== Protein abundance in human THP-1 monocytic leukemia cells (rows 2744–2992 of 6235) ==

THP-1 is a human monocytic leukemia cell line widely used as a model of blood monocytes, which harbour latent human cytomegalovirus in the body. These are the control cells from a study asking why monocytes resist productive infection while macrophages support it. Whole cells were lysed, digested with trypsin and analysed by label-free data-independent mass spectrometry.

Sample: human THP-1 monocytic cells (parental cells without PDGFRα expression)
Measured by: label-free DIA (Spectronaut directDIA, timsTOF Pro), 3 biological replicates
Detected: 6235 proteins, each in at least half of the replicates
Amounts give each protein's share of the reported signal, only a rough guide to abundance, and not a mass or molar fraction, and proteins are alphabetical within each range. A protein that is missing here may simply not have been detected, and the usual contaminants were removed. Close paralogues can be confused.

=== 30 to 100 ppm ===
Gene,Name
AACS,Acetoacetyl-CoA synthetase
AAMDC,Mth938 domain-containing protein
AAR2,Protein AAR2 homolog
ABR,Active breakpoint cluster region-related protein
ACOT8,Acyl-coenzyme A thioesterase 8
ACSF2,"Medium-chain acyl-CoA ligase ACSF2, mitochondrial"
ACSF3,"Malonate--CoA ligase ACSF3, mitochondrial"
ACSL5,Long-chain-fatty-acid--CoA ligase 5
ADA,Adenosine deaminase
ADGRE5,Adhesion G protein-coupled receptor E5
ADO,2-aminoethanethiol dioxygenase
AFG2A,ATPase family gene 2 protein homolog A
ALDH5A1,"Succinate-semialdehyde dehydrogenase, mitochondrial"
ANAPC7,Anaphase-promoting complex subunit 7
AP1S2,AP-1 complex subunit sigma-2
AP3S2,AP-3 complex subunit sigma-2
APIP,Methylthioribulose-1-phosphate dehydratase
ARHGAP30,Rho GTPase-activating protein 30
ARID1A,AT-rich interactive domain-containing protein 1A
ARL6IP1,ADP-ribosylation factor-like protein 6-interacting protein 1
ARL6IP4,ADP-ribosylation factor-like protein 6-interacting protein 4
ARMT1,Damage-control phosphatase ARMT1
ASH2L,Set1/Ash2 histone methyltransferase complex subunit ASH2
ASMTL,Probable bifunctional dTTP/UTP pyrophosphatase/methyltransferase protein
ASPH,Aspartyl/asparaginyl beta-hydroxylase
BAG3,BAG family molecular chaperone regulator 3
BANF1,Barrier-to-autointegration factor
BDH1,"D-beta-hydroxybutyrate dehydrogenase, mitochondrial"
BICD2,Protein bicaudal D homolog 2
BPTF,Nucleosome-remodeling factor subunit BPTF
BUD13,BUD13 homolog
C19orf53,Leydig cell tumor 10 kDa protein homolog
C2CD5,C2 domain-containing protein 5
CASP4,Caspase-4
CC2D1B,Coiled-coil and C2 domain-containing protein 1B
CCDC9,Coiled-coil domain-containing protein 9
CD46,Membrane cofactor protein
CD58,Lymphocyte function-associated antigen 3
CDC16,Cell division cycle protein 16 homolog
CDC27,Cell division cycle protein 27 homolog
CDIPT,CDP-diacylglycerol--inositol 3-phosphatidyltransferase
CENPC,Centromere protein C
CERS6,Ceramide synthase 6
CHEK2,Serine/threonine-protein kinase Chk2
CHMP2B,Charged multivesicular body protein 2b
CHTOP,Chromatin target of PRMT1 protein
CIP2A,Protein CIP2A
CLPP,"ATP-dependent Clp protease proteolytic subunit, mitochondrial"
CNOT2,CCR4-NOT transcription complex subunit 2
COIL,Coilin
CREB1,Cyclic AMP-responsive element-binding protein 1
CRK,Adapter molecule crk
CRYZ,Quinone oxidoreductase
CTPS2,CTP synthase 2
CWC22,Pre-mRNA-splicing factor CWC22 homolog
CWC27,Spliceosome-associated protein CWC27 homolog
CWF19L1,CWF19-like protein 1
CYBA,Cytochrome b-245 light chain
DCTN6,Dynactin subunit 6
DCUN1D5,DCN1-like protein 5
DENND4A,C-myc promoter-binding protein
DFFA,DNA fragmentation factor subunit alpha
DGKZ,Diacylglycerol kinase zeta
DHODH,"Dihydroorotate dehydrogenase (quinone), mitochondrial"
DHPS,Deoxyhypusine synthase
DHX37,Probable ATP-dependent RNA helicase DHX37
DHX8,ATP-dependent RNA helicase DHX8
DPF2,Zinc finger protein ubi-d4
DTX3L,E3 ubiquitin-protein ligase DTX3L
DUSP12,Dual specificity protein phosphatase 12
EARS2,"Nondiscriminating glutamyl-tRNA synthetase EARS2, mitochondrial"
EDC3,Enhancer of mRNA-decapping protein 3
EED,Polycomb protein EED
EEF1E1,Eukaryotic translation elongation factor 1 epsilon-1
EML3,Echinoderm microtubule-associated protein-like 3
EP400,E1A-binding protein p400
ERBIN,Erbin
ERO1A,ERO1-like protein alpha
EXOSC5,Exosome complex component RRP46
FAM133B,Protein FAM133B
FECH,"Ferrochelatase, mitochondrial"
FKBP15,FK506-binding protein 15
FOXRED1,FAD-dependent oxidoreductase domain-containing protein 1
FRG1,Protein FRG1
GADD45GIP1,Large ribosomal subunit protein mL64
GATD1,Glutamine amidotransferase-like class 1 domain-containing protein 1
GGACT,Gamma-glutamylaminecyclotransferase
GMIP,GEM-interacting protein
GNA13,Guanine nucleotide-binding protein subunit alpha-13
GNL2,Nucleolar GTP-binding protein 2
GOLGA7,Golgin subfamily A member 7
GOLM1,Golgi membrane protein 1
GOLM2,Protein GOLM2
GPD1L,Glycerol-3-phosphate dehydrogenase 1-like protein
GSTM1,Glutathione S-transferase Mu 1
GSTP1,Glutathione S-transferase P
HACD2,Very-long-chain (3R)-3-hydroxyacyl-CoA dehydratase 2
HELLS,Lymphoid-specific helicase
HERC4,Probable E3 ubiquitin-protein ligase HERC4
HGSNAT,Heparan-alpha-glucosaminide N-acetyltransferase
HIBADH,"3-hydroxyisobutyrate dehydrogenase, mitochondrial"
HIRIP3,HIRA-interacting protein 3
HNRNPLL,Heterogeneous nuclear ribonucleoprotein L-like
HPCAL1,Hippocalcin-like protein 1
IDI1,Isopentenyl-diphosphate Delta-isomerase 1
IFIT3,Interferon-induced protein with tetratricopeptide repeats 3
IKBKB,Inhibitor of nuclear factor kappa-B kinase subunit beta
ISG20L2,Interferon-stimulated 20 kDa exonuclease-like 2
KEAP1,Kelch-like ECH-associated protein 1
KHDC4,KH homology domain-containing protein 4
KLC2,Kinesin light chain 2
L3HYPDH,Trans-3-hydroxy-L-proline dehydratase
LAIR1,Leukocyte-associated immunoglobulin-like receptor 1
LAS1L,Ribosomal biogenesis protein LAS1L
LCLAT1,Lysocardiolipin acyltransferase 1
LLPH,Protein LLP homolog
LMAN2L,VIP36-like protein
LNPK,Endoplasmic reticulum junction formation protein lunapark
LRRC8C,Volume-regulated anion channel subunit LRRC8C
LRRFIP2,Leucine-rich repeat flightless-interacting protein 2
LTV1,Protein LTV1 homolog
MAGOHB,Protein mago nashi homolog 2
MAP3K20,Mitogen-activated protein kinase kinase kinase 20
MAPK8,Mitogen-activated protein kinase 8
MBNL1,Muscleblind-like protein 1
METTL2B,tRNA N(3)-cytidine methyltransferase METTL2B
METTL3,N(6)-adenosine-methyltransferase catalytic subunit METTL3
MICOS13,MICOS complex subunit MIC13
MMTAG2,Multiple myeloma tumor-associated protein 2
MRPL10,Large ribosomal subunit protein uL10m
MRPL18,Large ribosomal subunit protein uL18m
MRPL3,Large ribosomal subunit protein uL3m
MRPL41,Large ribosomal subunit protein mL41
MRPS25,Small ribosomal subunit protein mS25
MYO6,Unconventional myosin-VI
MYO9B,Unconventional myosin-IXb
NAA25,"N-alpha-acetyltransferase 25, NatB auxiliary subunit"
NBN,Nibrin
NCAPD3,Condensin-2 complex subunit D3
NDUFS5,NADH dehydrogenase [ubiquinone] iron-sulfur protein 5
NDUFS6,"NADH dehydrogenase [ubiquinone] iron-sulfur protein 6, mitochondrial"
NF2,Merlin
NFKBIA,NF-kappa-B inhibitor alpha
NFKBIE,NF-kappa-B inhibitor epsilon
NIBAN2,Protein Niban 2
NLRX1,NLR family member X1
NOP14,Nucleolar protein 14
NOP53,Ribosome biogenesis protein NOP53
NUBP1,Cytosolic Fe-S cluster assembly factor NUBP1
NUP58,Nucleoporin p58/p45
OS9,Protein OS-9
OSBPL9,Oxysterol-binding protein-related protein 9
PAF1,RNA polymerase II-associated factor 1 homolog
PARL,"Presenilin-associated rhomboid-like protein, mitochondrial"
PARP10,Protein mono-ADP-ribosyltransferase PARP10
PBXIP1,Pre-B-cell leukemia transcription factor-interacting protein 1
PCCA,"Propionyl-CoA carboxylase alpha chain, mitochondrial"
PCLAF,PCNA-associated factor
PDCL,Phosducin-like protein
PEX14,Peroxisomal membrane protein PEX14
PFDN5,Prefoldin subunit 5
PHYH,"Phytanoyl-CoA dioxygenase, peroxisomal"
PIGS,GPI-anchor transamidase component PIGS
PIK3C3,Phosphatidylinositol 3-kinase catalytic subunit type 3
PIK3CD,"Phosphatidylinositol 4,5-bisphosphate 3-kinase catalytic subunit delta isoform"
PIN4,Peptidyl-prolyl cis-trans isomerase NIMA-interacting 4
PIP4K2C,Phosphatidylinositol 5-phosphate 4-kinase type-2 gamma
PLBD2,Putative phospholipase B-like 2
PLIN2,Perilipin-2
PLK1,Serine/threonine-protein kinase PLK1
PM20D2,Xaa-Arg dipeptidase
POLR1G,DNA-directed RNA polymerase I subunit RPA34
POLR2K,"DNA-directed RNA polymerases I, II, and III subunit RPABC4"
PPHLN1,Periphilin-1
PPIC,Peptidyl-prolyl cis-trans isomerase C
PPIL3,Peptidyl-prolyl cis-trans isomerase-like 3
PPIP5K2,Inositol hexakisphosphate and diphosphoinositol-pentakisphosphate kinase 2
PPP3R1,Calcineurin subunit B type 1
PPWD1,Peptidylprolyl isomerase domain and WD repeat-containing protein 1
PRC1,Protein regulator of cytokinesis 1
PRKAG1,5'-AMP-activated protein kinase subunit gamma-1
PRKCB,Protein kinase C beta type
PTPRE,Receptor-type tyrosine-protein phosphatase epsilon
PUS7,Pseudouridylate synthase 7 homolog
RANBP10,Ran-binding protein 10
RANBP9,Ran-binding protein 9
RBPJ,Recombining binding protein suppressor of hairless
RCOR1,REST corepressor 1
RNF113A,E3 ubiquitin-protein ligase RNF113A
RNF220,E3 ubiquitin-protein ligase RNF220
RPE,Ribulose-phosphate 3-epimerase
RPIA,Ribose-5-phosphate isomerase
RPRD2,Regulation of nuclear pre-mRNA domain-containing protein 2
RPS6KA4,Ribosomal protein S6 kinase alpha-4
RRP15,RRP15-like protein
RSF1,Remodeling and spacing factor 1
RXRA,Retinoic acid receptor RXR-alpha
SCPEP1,Retinoid-inducible serine carboxypeptidase
SDAD1,Protein SDA1 homolog
SELPLG,P-selectin glycoprotein ligand 1
SH3BP1,SH3 domain-binding protein 1
SLC25A12,"Electrogenic aspartate/glutamate antiporter SLC25A12, mitochondrial"
SLC38A10,Solute carrier family 38 member 10
SLC44A1,Choline transporter-like protein 1
SNX9,Sorting nexin-9
SQLE,Squalene monooxygenase
ST14,Suppressor of tumorigenicity 14 protein
STEAP3,Metalloreductase STEAP3
STK24,Serine/threonine-protein kinase 24
SUMF2,Inactive C-alpha-formylglycine-generating enzyme 2
SUPT6H,Transcription elongation factor SPT6
TBC1D9B,TBC1 domain family member 9B
TERF2IP,Telomeric repeat-binding factor 2-interacting protein 1
TFEB,Transcription factor EB
THAP11,THAP domain-containing protein 11
TIMM21,Mitochondrial import inner membrane translocase subunit Tim21
TMED3,Transmembrane emp24 domain-containing protein 3
TMEM11,"Transmembrane protein 11, mitochondrial"
TMEM160,Transmembrane protein 160
TMUB1,Transmembrane and ubiquitin-like domain-containing protein 1
TOMM40L,Mitochondrial import receptor subunit TOM40B
TRAPPC3,Trafficking protein particle complex subunit 3
TRAPPC8,Trafficking protein particle complex subunit 8
TRIT1,tRNA dimethylallyltransferase
TRMT112,Multifunctional methyltransferase subunit TRM112-like protein
TRUB1,Pseudouridylate synthase TRUB1
TSSC4,U5 small nuclear ribonucleoprotein TSSC4
UBE2O,(E3-independent) E2 ubiquitin-conjugating enzyme
UBE4A,Ubiquitin conjugation factor E4 A
UBXN4,UBX domain-containing protein 4
UGT3A2,UDP-glucuronosyltransferase 3A2
UROD,Uroporphyrinogen decarboxylase
USP4,Ubiquitin carboxyl-terminal hydrolase 4
USP8,Ubiquitin carboxyl-terminal hydrolase 8
UTP6,U3 small nucleolar RNA-associated protein 6 homolog
VCPIP1,Deubiquitinating protein VCPIP1
VIRMA,Protein virilizer homolog
VPS11,Vacuolar protein sorting-associated protein 11 homolog
VPS33B,Vacuolar protein sorting-associated protein 33B
VTI1B,Vesicle transport through interaction with t-SNAREs homolog 1B
WDFY4,WD repeat- and FYVE domain-containing protein 4
XRN1,5'-3' exoribonuclease 1
ZC3H4,Zinc finger CCCH domain-containing protein 4
ZCCHC8,Zinc finger CCHC domain-containing protein 8
ZEB2,Zinc finger E-box-binding homeobox 2
ZFPL1,Zinc finger protein-like 1
ZNF326,DBIRD complex subunit ZNF326
ZNF622,Cytoplasmic 60S subunit biogenesis factor ZNF622
ZNF687,Zinc finger protein 687